PERK1 (Proline-rich receptor-like protein kinase PERK1) in Arabidopsis thaliana

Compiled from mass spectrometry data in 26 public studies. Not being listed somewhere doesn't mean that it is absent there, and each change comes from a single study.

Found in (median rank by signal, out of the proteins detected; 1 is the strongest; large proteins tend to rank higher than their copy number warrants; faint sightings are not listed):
• seedling: #2300 of 5100 (6 studies, 1600 to 4100)
• whole plant: #2500 of 5600 (4 studies, 2200 to 3500)
• root: #2400 of 4800 (5 studies, 1400 to 4600)
• leaf epidermis: #2200 of 3700 (1 study)
• cultured cells: #2600 of 5100 (2 studies, 1800 to 3500)
• cell suspension culture: #2800 of 4800 (1 study)
• seed: #3600 of 7800 (1 study)
• shoot: #3200 of 5200 (2 studies, 2600 to 3800)

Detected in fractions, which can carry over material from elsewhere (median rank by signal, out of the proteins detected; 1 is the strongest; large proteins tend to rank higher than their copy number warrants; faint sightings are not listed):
• cultured cells, clathrin-coated vesicles: #120 of 3400 (1 study)
• root, plasma membrane: #350 of 4800 (1 study)
• seed, polysomes: #1300 of 5300 (1 study)

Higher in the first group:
• Arabidopsis thaliana Col-0 plants | carbon starvation vs control with carbon | 3.2x (n=4)
• Arabidopsis thaliana Col-0 plants | nitrogen starvation vs control with nitrogen | 2x (n=4)
• Arabidopsis thaliana plants | carbon starvation vs control with carbon, in atg5 knockout | 2.1x (n=4)
• Arabidopsis thaliana plants | nitrogen starvation vs control with nitrogen, in atg5 knockout | 2.6x (n=4); this study has 3 more such comparisons

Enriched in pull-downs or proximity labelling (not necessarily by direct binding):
• ADP-ribose affinity pull-downs from leaves of Arabidopsis thaliana plants expressing dexamethasone-inducible AvrRpm1-HA, treated with dexamethasone | functional Af1521 macro domain vs non-functional G42E macro domain pull-down | quantified only in Af1521 macro (n=3)
• streptavidin pull-downs from biotin-treated rhm1-1 mutant seedlings expressing TurboID-YFP-LTI6b vs streptavidin pull-downs from biotin-treated rhm1-1 mutant seedlings without TurboID construct | TurboID-YFP-LTI6b pull-down vs untagged rhm1-1 background | 11x (n=3)
• streptavidin pull-downs from 7-day-old Arabidopsis thaliana seedlings expressing TurboID-Venus-ROP6 vs streptavidin pull-downs from 7-day-old Arabidopsis thaliana seedlings expressing TurboID-YFP | TurboID-ROP6 pull-down vs TurboID-YFP alone, both mock-treated | 19x (n=3)
• streptavidin pull-downs from 7-day-old Arabidopsis thaliana seedlings expressing TurboID-Venus-ROP6 vs streptavidin pull-downs from 7-day-old Arabidopsis thaliana seedlings expressing TurboID-YFP | TurboID-ROP6 pull-down vs TurboID-YFP alone, both IAA-treated | 22x (n=3)
• miniTurbo proximity-labelling pull-downs from Arabidopsis thaliana seedlings | NRL5-miniTurbo pull-down vs promoter-only YFP-miniTurbo, both under low water potential | 2.9x (n=4)
• miniTurbo proximity-labelling pull-downs from Arabidopsis thaliana seedlings | NRL5 P335L-miniTurbo pull-down vs promoter-only YFP-miniTurbo, both on control plates | 3x (n=6)